Heat stress versus control temperature in flag leaves of a stay-green bread wheat genotype after 10 days (negative-mode LC-MS)

Flag leaves were sampled from a stay-green bread wheat (Triticum aestivum) genotype at anthesis. The plants had spent 10 days either at high temperature (36 °C day, 28 °C night) or at control temperature (24 °C day, 18 °C night), with full irrigation throughout. Stay-green lines delay leaf senescence under stress. Polar metabolites were extracted from freeze-dried leaf powder and measured by reversed-phase LC-MS in negative ion mode.

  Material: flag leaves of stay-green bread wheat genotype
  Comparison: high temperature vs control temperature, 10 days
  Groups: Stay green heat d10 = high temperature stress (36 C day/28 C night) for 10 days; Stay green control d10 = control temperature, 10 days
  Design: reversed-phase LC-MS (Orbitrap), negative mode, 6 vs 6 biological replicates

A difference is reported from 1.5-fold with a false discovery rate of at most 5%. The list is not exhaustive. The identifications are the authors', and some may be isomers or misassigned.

Of 93 compounds tested, 21 were higher and 16 lower in “Stay green heat d10” than in “Stay green control d10”.

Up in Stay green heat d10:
  Tryptophan: 15-fold
  Kynurenic acid: 8.9-fold
  Uric acid: 5.9-fold
  Arginine: 4.9-fold
  5-Hydroxytryptophan: 3.2-fold
  Xanthine: 3.1-fold
  Isoleucine: 2.8-fold
  Glutamine: 2.8-fold
  Proline: 2.7-fold
  Histidine: 2.5-fold
  Methionine: 2.4-fold
  3-Methoxytyrosine: 2.2-fold
  Pyroglutamic acid: 2.1-fold
  Valine: 2-fold
  Allantoin: 2-fold
  Inosine: 1.9-fold
  4-Guanidinobutanoic acid: 1.9-fold
  Vanilloloside: 1.9-fold
  Pentose: 1.8-fold
  Picolinic acid: 1.6-fold
  Glutathione: 1.6-fold

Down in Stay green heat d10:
  Shikimic acid: 5.6-fold
  Quinic acid: 3.5-fold
  4-Coumaric acid: 2.4-fold
  2-Phosphoglyceric acid: 2.2-fold
  Citric acid: 2.2-fold
  Serine: 2-fold
  6-Phosphogluconic acid: 2-fold
  3-(4-Hydroxyphenyl)lactic acid: 1.9-fold
  NMN: 1.9-fold
  2,5-Dihydroxybenzoic acid: 1.9-fold
  Glutamic acid: 1.9-fold
  Aspartic acid: 1.8-fold
  Sarcosine or beta-Alanine: 1.8-fold
  Hydroquinone: 1.8-fold
  Glycolic acid: 1.7-fold
  Isocitric acid: 1.5-fold

Tryptophan rises about fifteenfold and kynurenic acid about ninefold. Proline, glutamine and the branched-chain amino acids also accumulate, a pattern typical of stress-induced protein turnover and osmolyte build-up. Purine breakdown products (xanthine, uric acid, allantoin) increase while shikimate and quinate decrease. Identities rest on mass and retention time matching.